GEN1, Flap endonuclease GEN homolog 1 in Homo sapiens

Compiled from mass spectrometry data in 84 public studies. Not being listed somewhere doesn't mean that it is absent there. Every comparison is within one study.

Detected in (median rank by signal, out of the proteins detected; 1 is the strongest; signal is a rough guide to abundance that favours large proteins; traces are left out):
* NLF cells	rank 800 of 3600 (1 study)
* pancreatic cancer cells	rank 1300 of 6300 (1 study)
* A375 cells	rank 3900 of 6800 (3 studies, 3700 to 5900)
* HEK293 cells	rank 4600 of 8900 (4 studies, 3700 to 6100)
* KM12 cells	rank 4100 of 6700 (1 study)
* HaCaT cells (Homo sapiens with Human alphaherpesvirus 1)	rank 3900 of 5800 (1 study)
* SH-SY5Y cells	rank 5200 of 9400 (3 studies, 4400 to 5300)
* Jurkat cells	rank 4900 of 8400 (2 studies, 4100 to 5700)
* K562 cells	rank 4800 of 7700 (3 studies, 4700 to 5500)
* Ramos cells	rank 4500 of 6800 (1 study)
* MM.1S cells	rank 5000 of 8300 (1 study)
* A549 cells	rank 4700 of 7200 (5 studies, 2200 to 5600)
* embryoid bodies	rank 5500 of 9500 (1 study)
* NALM-6 cells	rank 5200 of 8100 (1 study)
* HaCaT cells	rank 5000 of 7700 (2 studies, 3900 to 6200)
* HepG2 cells	rank 4900 of 7300 (1 study)
* HEK293T cells	rank 5200 of 8100 (6 studies, 3600 to 5500)
* SEM cells	rank 5300 of 8100 (1 study)
* induced pluripotent stem cells	rank 5700 of 9600 (2 studies, 5700 to 5800)
* RC-K8 cells	rank 5200 of 7800 (1 study)
* SK-MEL-28 cells	rank 6200 of 11000 (1 study)
* Flp-In T-REx 293 cells	rank 5400 of 8300 (1 study)
* D283 Med cells	rank 5800 of 9600 (1 study)
* 1321N1 cells	rank 6300 of 11000 (1 study)
* PANC-1 cells	rank 5600 of 8400 (1 study)
* MDA-MB-468 cells	rank 6400 of 11000 (1 study)
* LS180 cells	rank 6500 of 11000 (1 study)
* T-REx-293 cells	rank 6000 of 8900 (1 study)
* HCT116 cells	rank 6400 of 9900 (2 studies, 6200 to 6600)
* lymphoma cell lines	rank 6300 of 9100 (1 study)

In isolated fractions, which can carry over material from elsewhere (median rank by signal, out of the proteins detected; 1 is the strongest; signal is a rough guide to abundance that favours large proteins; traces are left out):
* NLF cells, plasma membrane	rank 1100 of 4300 (1 study)

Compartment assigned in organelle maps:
* nucleus	U2OS cells, NCI-H1975 cells
* nucleosol	HCC827 cells

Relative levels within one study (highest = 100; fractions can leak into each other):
* LCC2 cells 100, HCC1954 cells 75, MCF7 cells 65, HCC70 cells 62, down to BT-549 cells 42

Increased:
* EBV infection (2 days) vs uninfected [primary B cells isolated from human peripheral blood and cultured]: 1.8-fold (n=3)
* EBV infection (4 days) vs uninfected [primary B cells isolated from human peripheral blood and cultured]: 4.2-fold (n=3)
* EBV infection (7 days) vs uninfected [primary B cells isolated from human peripheral blood and cultured]: 3.6-fold (n=3)
* EBV infection (14 days) vs uninfected [primary B cells isolated from human peripheral blood and cultured]: 2.9-fold (n=3)
* EBV infection (28 days) vs uninfected [primary B cells isolated from human peripheral blood and cultured]: 2.8-fold (n=3)
* iPSC 201B7 vs parental dermal fibroblasts [human induced pluripotent stem cells 201B7 vs human dermal fibroblasts HDF1388 in culture]: quantified only in iPSC (n=3)
* passage 0 vs day 17 of differentiation [human induced pluripotent stem cells differentiated into keratinocytes in culture]: 2.4-fold (n=5)
* pitavastatin plus GGPP vs pitavastatin alone, in BRAF-inhibitor resistant cells [human K029A melanoma cells]: 1.6-fold (n=3)
* squamous cell carcinoma vs adenocarcinoma [early-stage non-small cell lung cancer tumours]: 1.4-fold (n=32)
* 25% cell-free amniotic fluid vs none, both with TGFb [human LX2 hepatic stellate cells]: 3.3-fold (n=3)

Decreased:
* gefitinib (48 h) vs untreated, both with control siRNA [human A431 epidermoid carcinoma cells]: 1.4-fold (n=3)
* gefitinib (48 h) vs untreated, both with BCL6 siRNA [human A431 epidermoid carcinoma cells]: 1.3-fold (n=3)
* 5 µM FRB44 vs untreated [patient-derived GNS166 glioma stem cells cultured as adherent neural stem cell cultures]: 2.5-fold (n=4)
* 5 µM FRB56 vs untreated [patient-derived GNS166 glioma stem cells cultured as adherent neural stem cell cultures]: 2.2-fold (n=4)
* gefitinib-resistant HCC827/GR vs parental HCC827 [human HCC827 lung adenocarcinoma cells]: quantified only in HCC827 parental (n=3)
* FLAG-UPF3A overexpression vs wild type [human HEK293 cells]: quantified only in wild type (n=4)
* hypoxia (1% O2, 1 week) vs normoxia (21% O2) [human HEK293 wild-type cells]: 1.6-fold (n=3)
* chronic heat stress 39 °C for 1 day vs 37 °C, Hsp90β knockout [human HEK293T cells]: 1.6-fold (n=3)
* chronic heat stress 39 °C for 4 days vs 37 °C, Hsp90β knockout [human HEK293T cells]: 1.7-fold (n=3)
* cysteine-free medium vs complete medium (24 h) [human HEK293T cells]: 1.8-fold (n=4)
* MG132 vs DMSO in complete medium [human HEK293T cells]: 1.9-fold (n=4)
* MG132 vs DMSO in cysteine-free medium [human HEK293T cells]: 2.8-fold (n=4)
* MARCHF6 knockout vs non-targeting control [human HEK293T cells]: 1.3-fold (n=3)
* Torin2 (24 h) vs DMSO [human HMC3 microglial cells]: 1.8-fold (n=3)
* replicative senescent vs proliferative [NP-40-insoluble fraction of human IMR90 lung fibroblasts]: 1.8-fold (n=4)
* replicative senescent vs proliferative, both ATP-supplemented [NP-40-insoluble fraction of human IMR90 lung fibroblasts]: 3.3-fold (n=4)
* Inflachromene (5 days) vs untreated [proliferative early-passage human IMR90 lung fibroblasts]: quantified only in untreated (n=3)
* serum starvation (0.01% FBS, 1 day) vs complete medium [proliferative early-passage human IMR90 lung fibroblasts]: 2.1-fold (n=3)
* hydrogen peroxide (2 h, lysed 24 h later) vs untreated [proliferative early-passage human IMR90 lung fibroblasts]: quantified only in untreated (n=3)
* replicative senescence vs proliferative cells [human IMR90 lung fibroblasts]: 1.7-fold (n=4)
* replicative senescence vs proliferative [human IMR90 lung fibroblasts]: 1.6-fold (n=4)
* induced hepatocytes vs iPSCs, both control [induced hepatocytes differentiated from human iPSCs in culture vs human induced pluripotent stem cells]: quantified only in iPSC control (n=5)
* day 7 of neuronal induction vs undifferentiated iPSCs [human iPSC-derived cells carrying doxycycline-inducible NGN2, cultured feeder-free]: quantified only in iPSC (n=3)
* day 14 of neuronal induction vs undifferentiated iPSCs [human iPSC-derived cells carrying doxycycline-inducible NGN2, cultured feeder-free]: quantified only in iPSC (n=3)
* day 17 of differentiation vs day 0 [human induced pluripotent stem cells differentiated into keratinocytes in culture]: 1.8-fold (n=5)
* pitavastatin (24 h) vs DMSO, in BRAF-inhibitor resistant cells [human K029A melanoma cells]: 1.5-fold (n=3)
* compound T (48 h) vs DMSO [human LNCaP cells]: 2.3-fold (n=3)
* STARD7 shRNA knockdown vs control shRNA [human MCF7 breast cancer cells]: 1.8-fold (n=3)
* tamoxifen-resistant (TAMR) vs parental, both serum-starved and unstimulated [human MCF7 breast cancer cells]: 2.5-fold (n=3)
* long-term estrogen-deprived (LTED) cells in their own estrogen-free medium vs parental cells in normal medium [human MCF7 breast cancer cells]: 1.8-fold (n=3)
* tamoxifen-resistant (TAMR) cells with 4-hydroxytamoxifen vs parental cells in normal medium [human MCF7 breast cancer cells]: 1.9-fold (n=3)
* long-term estrogen deprivation vs parental regular medium [human MCF7 breast cancer cells]: 1.7-fold (n=3)
* palbociclib (7 days) vs DMSO, in serum-containing medium [human MDA-MB-231 breast cancer cells]: 1.3-fold (n=2)
* WEHI-092 (10 µM, 24 h) vs DMSO [human MDA-MB-231 breast cancer cells]: 2.2-fold (n=5)
* WEHI-092 (24 h) vs DMSO [human MDA-MB-231 breast cancer cells]: 2.2-fold (n=5)
* palbociclib (24 h) vs DMSO [human MM.1S multiple myeloma cells]: 1.3-fold (n=2)
* E14 (1 µM, 18 h) vs DMSO [human MM.1S multiple myeloma cells]: 4.4-fold (n=4)
* IFN-γ (48 h) vs no IFN-γ, both with PTP4A1 siRNA [human NCI-H1944 lung adenocarcinoma cells]: 1.4-fold (n=3)
* doxycycline-induced CDS2 knockout vs DMSO vehicle [human OMM2.5 uveal melanoma cells expressing Cas9 with a doxycycline-inducible CDS2 sgRNA]: 1.6-fold (n=3)
* RMC-7977 (24 h) vs DMSO [human PANC-1 pancreatic cancer cells]: 1.8-fold (n=3)
* RMC-7977 (168 h) vs DMSO [human PANC-1 pancreatic cancer cells]: 2.7-fold (n=3)
* 5 uM brequinar (24 h) vs DMSO [human PaTu-8988T pancreatic cancer cells]: 1.5-fold (n=3)
* compound T (48 h) vs DMSO [human PC3 cells]: 1.7-fold (n=3)
* differentiation for 10 days vs undifferentiated, wild type [human SH-SY5Y neuroblastoma cells]: 2.8-fold (n=3)
* hypoxia vs normoxia, both at pH 6.4 [human SW1222 colorectal cancer cells]: 2.3-fold (n=3)
* acidic pH 6.4 vs pH 7.4, both in hypoxia [human SW1222 colorectal cancer cells]: 1.9-fold (n=3)

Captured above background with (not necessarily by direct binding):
* RAF1 catalytic domain-TurboID vs GFP-TurboID, both in full medium [streptavidin pull-downs of biotinylated proteins from human cells with doxycycline-inducible TurboID fusions]: 2.4-fold (n=3)
* RAF1 catalytic domain-TurboID vs GFP-TurboID, both serum starved for 20 h [streptavidin pull-downs of biotinylated proteins from human cells with doxycycline-inducible TurboID fusions]: 2.3-fold (n=3)
* RAF1 catalytic domain-TurboID vs GFP-TurboID, both amino acid starved for 30 min [streptavidin pull-downs of biotinylated proteins from human cells with doxycycline-inducible TurboID fusions]: 2.6-fold (n=3)
* anti-IGF2BP3 pull-down vs control IgG, DMSO vehicle [anti-IGF2BP3 or control IgG immunoprecipitates from human HCT116 cells]: quantified only in IGF2BP3 DMSO (n=3)
* anti-IGF2BP3 pull-down vs control IgG, tunicamycin [anti-IGF2BP3 or control IgG immunoprecipitates from human HCT116 cells]: quantified only in IGF2BP3 tunicamycin (n=3)
* anti-IGF2BP3 pull-down with RNase wash vs control IgG, DMSO vehicle [anti-IGF2BP3 or control IgG immunoprecipitates from human HCT116 cells]: quantified only in IGF2BP3 DMSO RNase (n=3)
* EPHB6-BirA*-FLAG pull-down vs YFP-BirA*-FLAG control [streptavidin pull-downs from human Flp-In T-REx HEK293 cells expressing BirA* fusion proteins, treated with tetracycline and biotin]: 9.8-fold (n=3)
* GFP-TRIB3 pull-down vs GFP alone [anti-GFP pull-downs from human HEK293T cells transiently expressing GFP-fusion proteins]: 60-fold (n=3)
* GFP-TRIB3 C-terminal deletion pull-down vs GFP alone [anti-GFP pull-downs from human HEK293T cells transiently expressing GFP-fusion proteins]: 76-fold (n=3)
* TRMT112-BirA* pull-down vs eGFP-BirA* [BioID streptavidin pull-downs from human HEK293T cells]: 2.7-fold (n=5)
* TurboID::SQSTM1 pull-down vs TurboID alone [streptavidin pull-downs of biotinylated proteins from human HEK-293T cells transduced with lentiviral constructs]: 6-fold (n=4)
* BioID1-LRRK2 pull-down vs BioID1 tag alone [BioID1 streptavidin pull-downs from human HEK293T cells]: 6.3-fold (n=8)
* TurboID-TRIM52 pull-down vs TurboID-EGFP pull-down, both untreated [streptavidin pull-downs of biotinylated proteins from human RKO cells expressing TurboID-TRIM52 vs streptavidin pull-downs of biotinylated proteins from human RKO cells expressing TurboID-EGFP]: 3.5-fold (n=3)

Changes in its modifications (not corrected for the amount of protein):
* S269 phosphorylation (Q17RS7): cisplatin for 24 h vs untreated, V5 control cells [human OVCAR5 ovarian cancer cells]: quantified only in V5 untreated (n=4)
* S269 phosphorylation (Q17RS7): LB-100 (4 µM, 12 h) vs untreated [human SW-480 colorectal adenocarcinoma cells]: 2.1-fold higher (n=4)
* S512 phosphorylation (Q17RS7): vvDD-IL2 vaccinia virus infection vs mock [human PANC-1 pancreatic carcinoma cells]: 3.1-fold higher (n=4)
* S683 phosphorylation (Q17RS7): 30 min anti-IgM stimulation vs unstimulated, both with DMSO solvent [human BL-2 Burkitt lymphoma cells]: 1.6-fold higher (n=2)
* S702 phosphorylation (Q17RS7): vvDD-IL2 vaccinia virus infection vs mock [human PANC-1 pancreatic carcinoma cells]: 4.3-fold higher (n=4)
* S801 phosphorylation (Q17RS7): 10% serum (10 min) vs untreated [human cardiac myocytes (HCM) in culture]: 8.8-fold lower (n=4)
* S802 phosphorylation (Q17RS7): 10% serum (10 min) vs untreated [human cardiac myocytes (HCM) in culture]: 4.5-fold lower (n=4)
* S893 phosphorylation (Q17RS7): HBSS starvation (1 h) vs fed DMEM [human A549 cells]: 2.9-fold lower (n=6)
* S893 phosphorylation (Q17RS7): 10% serum (10 min) vs untreated [human cardiac myocytes (HCM) in culture]: 11-fold lower (n=4)
* S893 phosphorylation (Q17RS7): 10% serum (10 min) vs untreated [human DLD-1 cells]: 3.9-fold lower (n=4)
* S893 phosphorylation (Q17RS7): 10% serum (10 min) vs untreated [human HaCaT cells]: 4.1-fold lower (n=4)
* S893 phosphorylation (Q17RS7): 10% serum (10 min) vs untreated [human ML-1 cells]: 2.4-fold lower (n=4)